**2,3-bisphosphoglycerate-dependent phosphoglycerate mutase 1 (gpmA1), Bacteroides thetaiotaomicron**

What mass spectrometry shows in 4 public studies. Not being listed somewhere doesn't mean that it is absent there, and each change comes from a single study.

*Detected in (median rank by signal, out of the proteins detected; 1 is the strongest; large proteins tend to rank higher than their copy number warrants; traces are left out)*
cultured cells (Bacteroides thetaiotaomicron with Agathobacter rectalis)  rank 570 of 2000 (1 study)
cultured cells  rank 590 of 1900 (4 studies, 300 to 610)

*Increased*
Bacteroides thetaiotaomicron VPI-5482 cultures in minimal medium; egg-white protein vs glucose as sole carbon source: 2x (n=3)
Bacteroides thetaiotaomicron VPI-5482 cultures in minimal medium; mucin vs glucose as sole carbon source: 2.3x (n=3)
Bacteroides thetaiotaomicron VPI-5482 cultures in minimal medium; egg-white protein vs yeast protein as sole carbon source: 1.7x (n=4)
whole cells of Bacteroides thetaiotaomicron VPI-5482; rokA deletion in ppGpp0 background vs ppGpp0 alone: 1.5x (n=6)

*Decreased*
whole cells of Bacteroides thetaiotaomicron VPI-5482; BT1221 (G6PDH) deletion vs wild type: 1.9x (n=6)